# Tetratricopeptide repeat-containing protein trd-1 (trd-1) in Caenorhabditis elegans

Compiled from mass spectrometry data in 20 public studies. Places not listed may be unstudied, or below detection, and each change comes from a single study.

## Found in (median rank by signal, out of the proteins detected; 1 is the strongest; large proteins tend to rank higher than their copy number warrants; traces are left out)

young adult	rank 1400 of 4900 (3 studies, 520 to 1400)
whole animal	rank 1600 of 4700 (4 studies, 1300 to 2300)
dauer larva	rank 1700 of 3100 (1 study)
L4 larva	rank 2300 of 6000 (1 study)
whole organism	rank 2300 of 4800 (4 studies, 1000 to 3300)
larva	rank 2000 of 3300 (1 study)
whole body	rank 2600 of 5100 (5 studies, 1300 to 3200)
gonad	rank 1900 of 2700 (1 study)

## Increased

whole adult Caenorhabditis elegans worms fed E. coli HT115 | ncl-1 RNAi vs control RNAi at adult day 2 | 1.8x (n=5)
whole adult Caenorhabditis elegans worms fed E. coli HT115 | ncl-1 RNAi vs control RNAi at adult day 6 | 2.1x (n=5)
whole adult Caenorhabditis elegans worms fed E. coli HT115 | ncl-1 RNAi vs control RNAi at adult day 12 | 1.9x (n=5)

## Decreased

soluble fraction of lysate from non-synchronized hsp-17 deletion Caenorhabditis elegans heated at 37 °C | added Sip1 vs no added chaperone | 2x (n=4)
whole adult C. elegans worms | day 5 vs day 1 of adulthood, wild type | 1.7x (n=4)